ANKFY1 – Ankyrin repeat and FYVE domain containing 1, Felis catus

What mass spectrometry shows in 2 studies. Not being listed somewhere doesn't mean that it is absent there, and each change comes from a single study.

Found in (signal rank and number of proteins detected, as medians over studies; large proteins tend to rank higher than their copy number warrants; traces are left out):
  skeletal muscle | rank 640 of 2100 (1 study)
  connective tissue | rank 930 of 1800 (1 study)
  renal cortex | rank 1300 of 2600 (1 study)